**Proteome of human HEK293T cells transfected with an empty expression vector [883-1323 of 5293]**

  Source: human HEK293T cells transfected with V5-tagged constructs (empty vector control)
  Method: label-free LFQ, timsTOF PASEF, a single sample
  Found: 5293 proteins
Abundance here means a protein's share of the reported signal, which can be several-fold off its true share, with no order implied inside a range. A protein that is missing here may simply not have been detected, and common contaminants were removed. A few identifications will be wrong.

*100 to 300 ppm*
  ACAA1 (3-ketoacyl-CoA thiolase, peroxisomal)
  ACAA2 (3-ketoacyl-CoA thiolase, mitochondrial)
  ACADSB (Short/branched chain specific acyl-CoA dehydrogenase, mitochondrial)
  ACTN1 (Alpha-actinin-1)
  ACTR2 (Actin-related protein 2)
  ADH5 (Alcohol dehydrogenase class-3)
  ADISSP (Adipose-secreted signaling protein)
  ADSS2 (Adenylosuccinate synthetase isozyme 2)
  AFDN (Afadin)
  AFG3L2 (Mitochondrial inner membrane m-AAA protease component AFG3L2)
  AGL (Glycogen debranching enzyme)
  AHCYL1 (S-adenosylhomocysteine hydrolase-like protein 1)
  AK4 (Adenylate kinase 4, mitochondrial)
  AKAP1 (A-kinase anchor protein 1, mitochondrial)
  AKT1S1 (Proline-rich AKT1 substrate 1)
  ANXA11 (Annexin A11)
  AP1M1 (AP-1 complex subunit mu-1)
  AP2A2 (AP-2 complex subunit alpha-2)
  APIP (Methylthioribulose-1-phosphate dehydratase)
  ARCN1 (Coatomer subunit delta)
  ARF1/ARF3 (ADP-ribosylation factor 1)
  ARHGAP17 (Rho GTPase-activating protein 17)
  ARPC3 (Actin-related protein 2/3 complex subunit 3)
  ATP1B3 (Sodium/potassium-transporting ATPase subunit beta-3)
  ATP2A2 (Sarcoplasmic/endoplasmic reticulum calcium ATPase 2)
  ATP2B1 (Plasma membrane calcium-transporting ATPase 1)
  ATP6V1A (V-type proton ATPase catalytic subunit A)
  ATP6V1E1 (V-type proton ATPase subunit E 1)
  ATP6V1H (V-type proton ATPase subunit H)
  ATXN10 (Ataxin-10)
  BABAM2 (BRISC and BRCA1-A complex member 2)
  BAZ1B (Tyrosine-protein kinase BAZ1B)
  BLMH (Bleomycin hydrolase)
  BLVRB (Flavin reductase (NADPH))
  BRCC3 (Lys-63-specific deubiquitinase BRCC36)
  BRD2 (Bromodomain-containing protein 2)
  BRIX1 (Ribosome biogenesis protein BRX1 homolog)
  BZW1 (eIF5-mimic protein 2)
  CAPNS1 (Calpain small subunit 1)
  CAPRIN1 (Caprin-1)
  CAPZA1 (F-actin-capping protein subunit alpha-1)
  CARM1 (Histone-arginine methyltransferase CARM1)
  CBR1 (Carbonyl reductase [NADPH] 1)
  CD59 (CD59 glycoprotein)
  CDC42EP1 (Cdc42 effector protein 1)
  CDKN2A/CDKN2B (Cyclin-dependent kinase inhibitor 2A)
  CERS2 (Ceramide synthase 2)
  CFL2 (Cofilin-2)
  CHCHD3 (MICOS complex subunit MIC19)
  CKAP5 (Cytoskeleton-associated protein 5)
  CLINT1 (Clathrin interactor 1)
  CNOT1 (CCR4-NOT transcription complex subunit 1)
  CNP (2',3'-cyclic-nucleotide 3'-phosphodiesterase)
  COPE (Coatomer subunit epsilon)
  COPG1 (Coatomer subunit gamma-1)
  COPG2 (Coatomer subunit gamma-2)
  COPS3 (COP9 signalosome complex subunit 3)
  CORO7 (Coronin-7)
  COX6A1 (Cytochrome c oxidase subunit 6A1, mitochondrial)
  CPOX (Oxygen-dependent coproporphyrinogen-III oxidase, mitochondrial)
  CPSF7 (Cleavage and polyadenylation specificity factor subunit 7)
  CSNK2A2 (Casein kinase II subunit alpha')
  CSNK2B (Casein kinase II subunit beta)
  CSTF1 (Cleavage stimulation factor subunit 1)
  CSTF3 (Cleavage stimulation factor subunit 3)
  CTBP1 (C-terminal-binding protein 1)
  CTNNA1 (Catenin alpha-1)
  CTNNB1 (Catenin beta-1)
  CUL4B (Cullin-4B)
  CZIB (CXXC motif containing zinc binding protein)
  DARS2 (Aspartate--tRNA ligase, mitochondrial)
  DBI (Acyl-CoA-binding protein)
  DCP1B (mRNA-decapping enzyme 1B)
  DCPS (m7GpppX diphosphatase)
  DCTN1 (Dynactin subunit 1)
  DCXR (L-xylulose reductase)
  DDRGK1 (DDRGK domain-containing protein 1)
  DDX19A (ATP-dependent RNA helicase DDX19A)
  DDX20 (Probable ATP-dependent RNA helicase DDX20)
  DDX50 (ATP-dependent RNA helicase DDX50)
  DDX52 (Probable ATP-dependent RNA helicase DDX52)
  DDX54 (ATP-dependent RNA helicase DDX54)
  DHX30 (ATP-dependent RNA helicase DHX30)
  DIABLO (Diablo IAP-binding mitochondrial protein)
  DIDO1 (Death-inducer obliterator 1)
  DNAJB11 (DnaJ homolog subfamily B member 11)
  DNAJC7 (DnaJ homolog subfamily C member 7)
  DNM2 (Dynamin-2)
  DNMT1 (DNA (cytosine-5)-methyltransferase 1)
  DOHH (Deoxyhypusine hydroxylase)
  DPP3 (Dipeptidyl peptidase 3)
  DYNC1LI1 (Cytoplasmic dynein 1 light intermediate chain 1)
  DYNLL1 (Dynein light chain 1, cytoplasmic)
  DYNLT1 (Dynein light chain Tctex-type 1)
  EBP (3-beta-hydroxysteroid-Delta(8),Delta(7)-isomerase)
  ECHDC1 (Ethylmalonyl-CoA decarboxylase)
  EDC3 (Enhancer of mRNA-decapping protein 3)
  EDF1 (Endothelial differentiation-related factor 1)
  EIF2B1 (Translation initiation factor eIF2B subunit alpha)
  EIF3D (Eukaryotic translation initiation factor 3 subunit D)
  EIF3E (Eukaryotic translation initiation factor 3 subunit E)
  EIF3K (Eukaryotic translation initiation factor 3 subunit K)
  EIF4G2 (Eukaryotic translation initiation factor 4 gamma 2)
  ELOVL5 (Very long chain fatty acid elongase 5)
  EMC1 (ER membrane protein complex subunit 1)
  EMG1 (Ribosomal RNA small subunit methyltransferase NEP1)
  ENY2 (Transcription and mRNA export factor ENY2)
  EPB41 (Protein 4.1)
  ERN1 (Serine/threonine-protein kinase/endoribonuclease IRE1)
  ESYT1 (Extended synaptotagmin-1)
  ETF1 (Eukaryotic peptide chain release factor subunit 1)
  EXOSC8 (Exosome complex component RRP43)
  FABP5 (Fatty acid-binding protein 5)
  FAH (Fumarylacetoacetase)
  FARSA (Phenylalanine--tRNA ligase alpha subunit)
  FAU (Ubiquitin-like FUBI-ribosomal protein eS30 fusion protein)
  FKBP1A (Peptidyl-prolyl cis-trans isomerase FKBP1A)
  FLOT2 (Flotillin-2)
  FMNL2 (Formin-like protein 2)
  FMR1 (Fragile X messenger ribonucleoprotein 1)
  FTO (Alpha-ketoglutarate-dependent dioxygenase FTO)
  G6PD (Glucose-6-phosphate 1-dehydrogenase)
  GADD45GIP1 (Large ribosomal subunit protein mL64)
  GALK1 (Galactokinase)
  GARRE1 (Granule associated Rac and RHOG effector protein 1)
  GEMIN5 (Gem-associated protein 5)
  GFM1 (Elongation factor G, mitochondrial)
  GGCT (Gamma-glutamylcyclotransferase)
  GIGYF2 (GRB10-interacting GYF protein 2)
  GINS2 (DNA replication complex GINS protein PSF2)
  GLA (Alpha-galactosidase A)
  GLOD4 (Glyoxalase domain-containing protein 4)
  GLTP (Glycolipid transfer protein)
  GLUD1 (Glutamate dehydrogenase 1, mitochondrial)
  GON7 (EKC/KEOPS complex subunit GON7)
  GOT2 (Aspartate aminotransferase, mitochondrial)
  GPKOW (G-patch domain and KOW motifs-containing protein)
  GRB2 (Growth factor receptor-bound protein 2)
  GRPEL1 (GrpE protein homolog 1, mitochondrial)
  GRWD1 (Glutamate-rich WD repeat-containing protein 1)
  GSPT1 (Eukaryotic peptide chain release factor GTP-binding subunit ERF3A)
  GSTZ1 (Maleylacetoacetate isomerase)
  GTF3C5 (General transcription factor 3C polypeptide 5)
  GTPBP3 (5-taurinomethyluridine-[tRNA] synthase subunit GTPB3, mitochondrial)
  H1-10 (Histone H1.10)
  HADHB (Trifunctional enzyme subunit beta, mitochondrial)
  HARS1 (Histidine--tRNA ligase, cytoplasmic)
  HDAC2 (Histone deacetylase 2)
  HDDC2 (5'-deoxynucleotidase HDDC2)
  HDHD5 (Haloacid dehalogenase-like hydrolase domain-containing 5)
  HDLBP (Vigilin)
  HELZ2 (3'-5' exoribonuclease HELZ2)
  HEXIM1 (Protein HEXIM1)
  HMGCS1 (Hydroxymethylglutaryl-CoA synthase, cytoplasmic)
  HMGN5 (High mobility group nucleosome-binding domain-containing protein 5)
  HMGXB4 (HMG domain-containing protein 4)
  HMOX2 (Heme oxygenase 2)
  HNRNPH2 (Heterogeneous nuclear ribonucleoprotein H2)
  HNRNPUL1 (Heterogeneous nuclear ribonucleoprotein U-like protein 1)
  HP1BP3 (Heterochromatin protein 1-binding protein 3)
  HSD17B12 (Very-long-chain 3-oxoacyl-CoA reductase)
  HSD17B4 (Peroxisomal multifunctional enzyme type 2)
  HSPA1L (Heat shock 70 kDa protein 1-like)
  HSPE1 (10 kDa heat shock protein, mitochondrial)
  HTATSF1 (17S U2 SnRNP complex component HTATSF1)
  HUWE1 (E3 ubiquitin-protein ligase HUWE1)
  IDH3G (Isocitrate dehydrogenase [NAD] subunit gamma, mitochondrial)
  IFT46 (Intraflagellar transport protein 46 homolog)
  ILVBL (2-hydroxyacyl-CoA lyase 2)
  IPO11 (Importin-11)
  IPO4 (Importin-4)
  IPO9 (Importin-9)
  ISOC1 (Isochorismatase domain-containing protein 1)
  IVD (Isovaleryl-CoA dehydrogenase, mitochondrial)
  JPT2 (Jupiter microtubule associated homolog 2)
  KIF2C (Kinesin-like protein KIF2C)
  KIF5B (Kinesin-1 heavy chain)
  KPNA6/KPNA5 (Importin subunit alpha-7)
  LACTB2 (Endoribonuclease LACTB2)
  LAMTOR5 (Ragulator complex protein LAMTOR5)
  LARP1 (La-related protein 1)
  LBR (Delta(14)-sterol reductase LBR)
  LIG1 (DNA ligase 1)
  LLPH (Protein LLP homolog)
  LMAN1 (Protein ERGIC-53)
  LMAN2 (Vesicular integral-membrane protein VIP36)
  LONP1 (Lon protease homolog, mitochondrial)
  LRRC40 (Leucine-rich repeat-containing protein 40)
  LSM2 (U6 snRNA-associated Sm-like protein LSm2)
  LUC7L (Putative RNA-binding protein Luc7-like 1)
  MAZ (Myc-associated zinc finger protein)
  MCM2 (DNA replication licensing factor MCM2)
  ME2 (NAD-dependent malic enzyme, mitochondrial)
  MED1 (Mediator of RNA polymerase II transcription subunit 1)
  MIX23 (Protein MIX23)
  MKI67 (Proliferation marker protein Ki-67)
  MMS19 (MMS19 nucleotide excision repair protein homolog)
  MOB1B/MOB1A (MOB kinase activator 1B)
  MPHOSPH10 (U3 small nucleolar ribonucleoprotein protein MPP10)
  MPI (Mannose-6-phosphate isomerase)
  MRPL14 (Large ribosomal subunit protein uL14m)
  MRPL16 (Large ribosomal subunit protein uL16m)
  MRPS10 (Small ribosomal subunit protein uS10m)
  MRPS31 (Small ribosomal subunit protein mS31)
  MRPS34 (Small ribosomal subunit protein mS34)
  MRPS35 (Small ribosomal subunit protein mS35)
  MRPS5 (Small ribosomal subunit protein uS5m)
  MRPS7 (Small ribosomal subunit protein uS7m)
  MRPS9 (Small ribosomal subunit protein uS9m)
  MSH2 (DNA mismatch repair protein Msh2)
  MSH6 (DNA mismatch repair protein Msh6)
  MSI1 (RNA-binding protein Musashi homolog 1)
  MTA2 (Metastasis-associated protein MTA2)
  MTARC1 (Mitochondrial amidoxime-reducing component 1)
  MTDH (Protein LYRIC)
  MTREX (Exosome RNA helicase MTR4)
  MYCBP (c-Myc-binding protein)
  MYG1 (MYG1 exonuclease)
  NAA50 (N-alpha-acetyltransferase 50)
  NAF1 (H/ACA ribonucleoprotein complex non-core subunit NAF1)
  NAMPT (Nicotinamide phosphoribosyltransferase)
  NARS1 (Asparagine--tRNA ligase, cytoplasmic)
  NCAPD2 (Condensin complex subunit 1)
  NCAPG (Condensin complex subunit 3)
  NCLN (BOS complex subunit NCLN)
  NDUFB9 (NADH dehydrogenase [ubiquinone] 1 beta subcomplex subunit 9)
  NDUFS1 (NADH-ubiquinone oxidoreductase 75 kDa subunit, mitochondrial)
  NDUFS3 (NADH dehydrogenase [ubiquinone] iron-sulfur protein 3, mitochondrial)
  NDUFV2 (NADH dehydrogenase [ubiquinone] flavoprotein 2, mitochondrial)
  NFS1 (Cysteine desulfurase)
  NMD3 (60S ribosomal export protein NMD3)
  NOL11 (Nucleolar protein 11)
  NOP16 (Nucleolar protein 16)
  NPTN (Neuroplastin)
  NTPCR (Cancer-related nucleoside-triphosphatase)
  NUCB2 (Nucleobindin-2)
  NUP133 (Nuclear pore complex protein Nup133)
  NUP155 (Nuclear pore complex protein Nup155)
  NUP188 (Nucleoporin NUP188)
  NUP214 (Nuclear pore complex protein Nup214)
  NUP98 (Nuclear pore complex protein Nup98-Nup96)
  P4HA1 (Prolyl 4-hydroxylase subunit alpha-1)
  PACSIN2 (Protein kinase C and casein kinase substrate in neurons protein 2)
  PAFAH1B1 (Platelet-activating factor acetylhydrolase IB subunit beta)
  PATZ1 (POZ-, AT hook-, and zinc finger-containing protein 1)
  PAXBP1 (PAX3- and PAX7-binding protein 1)
  PDAP1 (28 kDa heat- and acid-stable phosphoprotein)
  PDHA1 (Pyruvate dehydrogenase E1 component subunit alpha, somatic form, mitochondrial)
  PDS5A (Sister chromatid cohesion protein PDS5 homolog A)
  PDXK (Pyridoxal kinase)
  PELP1 (Proline-, glutamic acid- and leucine-rich protein 1)
  PFKM (ATP-dependent 6-phosphofructokinase, muscle type)
  PGM2 (Phosphopentomutase)
  PGP (Glycerol-3-phosphate phosphatase)
  PGRMC2 (Membrane-associated progesterone receptor component 2)
  PHF5A (PHD finger-like domain-containing protein 5A)
  PHF6 (PHD finger protein 6)
  PICALM (Phosphatidylinositol-binding clathrin assembly protein)
  PIN4 (Peptidyl-prolyl cis-trans isomerase NIMA-interacting 4)
  PITPNA (Phosphatidylinositol transfer protein alpha isoform)
  PITPNB (Phosphatidylinositol transfer protein beta isoform)
  PITRM1 (Presequence protease, mitochondrial)
  PMPCB (Mitochondrial-processing peptidase subunit beta)
  PMVK (Phosphomevalonate kinase)
  PNISR (Arginine/serine-rich protein PNISR)
  POLR1D (DNA-directed RNA polymerases I and III subunit RPAC2)
  POLR2E (DNA-directed RNA polymerases I, II, and III subunit RPABC1)
  POR (NADPH--cytochrome P450 reductase)
  PPAT (Amidophosphoribosyltransferase)
  PPIF (Peptidyl-prolyl cis-trans isomerase F, mitochondrial)
  PPIL1 (Peptidyl-prolyl cis-trans isomerase-like 1)
  PPM1G (Protein phosphatase 1G)
  PPP1R7 (Protein phosphatase 1 regulatory subunit 7)
  PQBP1 (Polyglutamine-binding protein 1)
  PREB (Guanine nucleotide-exchange factor SEC12)
  PREP (Prolyl endopeptidase)
  PRIM1 (DNA primase small subunit)
  PRKAR2A (cAMP-dependent protein kinase type II-alpha regulatory subunit)
  PRMT3 (Protein arginine N-methyltransferase 3)
  PRP4K (Serine/threonine-protein kinase PRP4 homolog)
  PRPF31 (U4/U6 small nuclear ribonucleoprotein Prp31)
  PRR14L (Protein PRR14L)
  PSMA3 (Proteasome subunit alpha type-3)
  PSMA4 (Proteasome subunit alpha type-4)
  PSMB3 (Proteasome subunit beta type-3)
  PSMC1 (26S proteasome regulatory subunit 4)
  PSMC3 (26S proteasome regulatory subunit 6A)
  PSMC5 (26S proteasome regulatory subunit 8)
  PSMD1 (26S proteasome non-ATPase regulatory subunit 1)
  PSMD10 (26S proteasome non-ATPase regulatory subunit 10)
  PSMD7 (26S proteasome non-ATPase regulatory subunit 7)
  PSME1 (Proteasome activator complex subunit 1)
  PSPC1 (Paraspeckle component 1)
  PTRH2 (Peptidyl-tRNA hydrolase 2, mitochondrial)
  PUM3 (Pumilio homolog 3)
  PUS7 (Pseudouridylate synthase 7 homolog)
  PWP1 (Periodic tryptophan protein 1 homolog)
  PYGB (Glycogen phosphorylase, brain form)
  RAB21 (Ras-related protein Rab-21)
  RAB6A (Ras-related protein Rab-6A)
  RAC1/RAC2 (Ras-related C3 botulinum toxin substrate 1)
  RAD21 (Double-strand-break repair protein rad21 homolog)
  RAD50 (DNA repair protein RAD50)
  RAE1 (mRNA export factor RAE1)
  RBBP4 (Histone-binding protein RBBP4)
  RBM12B (RNA-binding protein 12B)
  RBM3 (RNA-binding protein 3)
  RBM39 (RNA-binding protein 39)
  RCN2 (Reticulocalbin-2)
  RDX (Radixin)
  REEP5 (Receptor expression-enhancing protein 5)
  RELCH (RAB11-binding protein RELCH)
  RFC4 (Replication factor C subunit 4)
  RIOX1 (Ribosomal oxygenase 1)
  RIOX2 (Ribosomal oxygenase 2)
  RMC1 (Regulator of MON1-CCZ1 complex)
  RNF114 (E3 ubiquitin-protein ligase RNF114)
  RNF2 (E3 ubiquitin-protein ligase RING2)
  RNH1 (Ribonuclease inhibitor)
  RPA3 (Replication protein A 14 kDa subunit)
  RPE (Ribulose-phosphate 3-epimerase)
  RPL11 (Large ribosomal subunit protein uL5)
  RPL18A (Large ribosomal subunit protein eL20)
  RPL24 (Large ribosomal subunit protein eL24)
  RPL27A (Large ribosomal subunit protein uL15)
  RPL28 (Large ribosomal subunit protein eL28)
  RPRD1A (Regulation of nuclear pre-mRNA domain-containing protein 1A)
  RPS16 (Small ribosomal subunit protein uS9)
  RPS19 (Small ribosomal subunit protein eS19)
  RPS24 (Small ribosomal subunit protein eS24)
  RPS26/RPS26P11 (Small ribosomal subunit protein eS26)
  RPS28 (Small ribosomal subunit protein eS28)
  RPS8 (Small ribosomal subunit protein eS8)
  RRP1B (Ribosomal RNA processing protein 1 homolog B)
  RSF1 (Remodeling and spacing factor 1)
  S100A13 (Protein S100-A13)
  SAE1 (SUMO-activating enzyme subunit 1)
  SAMHD1 (Deoxynucleoside triphosphate triphosphohydrolase SAMHD1)
  SAMM50 (Sorting and assembly machinery component 50 homolog)
  SAR1A (Small COPII coat GTPase SAR1A)
  SART1 (U4/U6.U5 tri-snRNP-associated protein 1)
  SCAMP3 (Secretory carrier-associated membrane protein 3)
  SCFD1 (Sec1 family domain-containing protein 1)
  SEC23B (Protein transport protein Sec23B)
  SEC24B (Protein transport protein Sec24B)
  SEC31A (Protein transport protein Sec31A)
  SEC63 (Translocation protein SEC63 homolog)
  SEPTIN11 (Septin-11)
  SF3B4 (Splicing factor 3B subunit 4)
  SH3PXD2A (SH3 and PX domain-containing protein 2A)
  SKIC2 (Superkiller complex protein 2)
  SLC1A3 (Excitatory amino acid transporter 1)
  SLC1A5 (Neutral amino acid transporter B(0))
  SLC25A24 (Mitochondrial adenyl nucleotide antiporter SLC25A24)
  SLC25A4 (ADP/ATP translocase 1)
  SMARCA4 (SWI/SNF-related matrix-associated actin-dependent regulator of chromatin subfamily A member 4)
  SMARCA5 (SWI/SNF-related matrix-associated actin-dependent regulator of chromatin subfamily A member 5)
  SMC1A (Structural maintenance of chromosomes protein 1A)
  SMC4 (Structural maintenance of chromosomes protein 4)
  SMU1 (WD40 repeat-containing protein SMU1)
  SNRNP40 (U5 small nuclear ribonucleoprotein 40 kDa protein)
  SNRPA1 (U2 small nuclear ribonucleoprotein A')
  SNRPE (Small nuclear ribonucleoprotein E)
  SORD (Sorbitol dehydrogenase)
  SPAG9 (C-Jun-amino-terminal kinase-interacting protein 4)
  SPR (Sepiapterin reductase)
  SPTBN2 (Spectrin beta chain, non-erythrocytic 2)
  SRI (Sorcin)
  SRM (Spermidine synthase)
  SRP72 (Signal recognition particle subunit SRP72)
  SRP9 (Signal recognition particle 9 kDa protein)
  SRPRA (Signal recognition particle receptor subunit alpha)
  SRRM1 (Serine/arginine repetitive matrix protein 1)
  SRSF6 (Serine/arginine-rich splicing factor 6)
  SSBP1 (Single-stranded DNA-binding protein, mitochondrial)
  STUB1 (E3 ubiquitin-protein ligase CHIP)
  SUCLA2 (Succinate--CoA ligase [ADP-forming] subunit beta, mitochondrial)
  SUGT1 (Protein SGT1 homolog)
  SUMF2 (Inactive C-alpha-formylglycine-generating enzyme 2)
  SUPT16H (FACT complex subunit SPT16)
  SUPT5H (Transcription elongation factor SPT5)
  TACO1 (Translational activator of cytochrome c oxidase 1)
  TBCE (Tubulin-specific chaperone E)
  TBL2 (Transducin beta-like protein 2)
  TBL3 (Transducin beta-like protein 3)
  TBRG4 (FAST kinase domain-containing protein 4)
  TFRC (Transferrin receptor protein 1)
  THOC2 (THO complex subunit 2)
  THOC5 (THO complex subunit 5)
  THOC6 (THO complex subunit 6)
  TIAL1 (Nucleolysin TIAR)
  TIMM10 (Mitochondrial import inner membrane translocase subunit Tim10)
  TIMM44 (Mitochondrial import inner membrane translocase subunit TIM44)
  TIMM50 (Mitochondrial import inner membrane translocase subunit TIM50)
  TMED7 (Transmembrane emp24 domain-containing protein 7)
  TNKS1BP1 (182 kDa tankyrase-1-binding protein)
  TNPO1 (Transportin-1)
  TNPO3 (Transportin-3)
  TOMM40 (Mitochondrial import receptor subunit TOM40 homolog)
  TOMM7 (Mitochondrial import receptor subunit TOM7 homolog)
  TP53 (Cellular tumor antigen p53)
  TPD52L2 (Tumor protein D54)
  TSN (Translin)
  TUBB2B/TUBB2A (Tubulin beta-2B chain)
  TUBB4A (Tubulin beta-4A chain)
  TWF2 (Twinfilin-2)
  U2SURP (U2 snRNP-associated SURP motif-containing protein)
  UBA6 (Ubiquitin-like modifier-activating enzyme 6)
  UBAP2 (Ubiquitin-associated protein 2)
  UBE2D3/UBE2D2 (Ubiquitin-conjugating enzyme E2 D3)
  UBE2K (Ubiquitin-conjugating enzyme E2 K)
  UBXN7 (UBX domain-containing protein 7)
  UGP2 (UTP--glucose-1-phosphate uridylyltransferase)
  UPF1 (Regulator of nonsense transcripts 1)
  UQCRH/UQCRHL (Cytochrome b-c1 complex subunit 6, mitochondrial)
  USP14 (Ubiquitin carboxyl-terminal hydrolase 14)
  USP5 (Ubiquitin carboxyl-terminal hydrolase 5)
  USP7 (Ubiquitin carboxyl-terminal hydrolase 7)
  USP9X (Ubiquitin carboxyl-terminal hydrolase 9X)
  UTP15 (U3 small nucleolar RNA-associated protein 15 homolog)
  VAC14 (Protein VAC14 homolog)
  VBP1 (Prefoldin subunit 3)
  VDAC3 (Non-selective voltage-gated ion channel VDAC3)
  VPS13C (Intermembrane lipid transfer protein VPS13C)
  VPS26A (Vacuolar protein sorting-associated protein 26A)
  VRK1 (Serine/threonine-protein kinase VRK1)
  VTA1 (Vacuolar protein sorting-associated protein VTA1 homolog)
  WBP11 (WW domain-binding protein 11)
  WDR82 (WD repeat-containing protein 82)
  XPO5 (Exportin-5)
  XRCC1 (DNA repair protein XRCC1)
  YLPM1 (YLP motif-containing protein 1)
  YTHDF2 (YTH domain-containing family protein 2)
  YWHAH (14-3-3 protein eta)
  ZC3H15 (Zinc finger CCCH domain-containing protein 15)
  ZC3H18 (Zinc finger CCCH domain-containing protein 18)
  ZMPSTE24 (CAAX prenyl protease 1 homolog)
  ZMYM3 (Zinc finger MYM-type protein 3)
  ZNF326 (DBIRD complex subunit ZNF326)
  ZRANB2 (Zinc finger Ran-binding domain-containing protein 2)
  ZW10 (Centromere/kinetochore protein zw10 homolog)